Ip6k1 Inositol hexakisphosphate kinase 1 in Rattus norvegicus

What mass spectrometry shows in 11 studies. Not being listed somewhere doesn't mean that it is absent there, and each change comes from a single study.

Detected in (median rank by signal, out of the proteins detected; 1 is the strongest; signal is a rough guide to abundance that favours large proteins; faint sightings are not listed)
• lateral septum | #2100 of 3800 (1 study)
• neurointermediate lobe of pituitary | #3300 of 7300 (2 studies, 2500 to 4100)
• frontal cortex | #3100 of 4800 (1 study)
• hippocampus | #4100 of 8000 (3 studies, 2700 to 5000)
• spinal cord | #3600 of 5700 (2 studies, 3100 to 4200)
• INS-1E cells | #5400 of 10000 (1 study)

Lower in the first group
• morphine (10 mg/kg daily, 10 days) vs saline control [liver microsomal fraction of adult male Wistar rats]: 2.3x (n=3)

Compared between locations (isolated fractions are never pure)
• cytoplasm vs total lysate [Rattus norvegicus INS-1E cells]: 1.9x lower (n=3)